# SCO0400 (Epimerase) in Streptomyces coelicolor

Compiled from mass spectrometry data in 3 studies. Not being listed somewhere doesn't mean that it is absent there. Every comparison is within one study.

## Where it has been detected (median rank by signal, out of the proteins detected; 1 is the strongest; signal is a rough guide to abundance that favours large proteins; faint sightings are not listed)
cultured cells; #870 of 2000 (3 studies, 860 to 1200)

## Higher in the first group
strain 2H1A vs wild type — Streptomyces coelicolor colonies grown on SFM agar — 2.3x (n=3)
strain 8H1B vs wild type — Streptomyces coelicolor colonies grown on SFM agar — 1.8x (n=3)
strain 9H1B vs wild type — Streptomyces coelicolor colonies grown on SFM agar — 1.8x (n=3)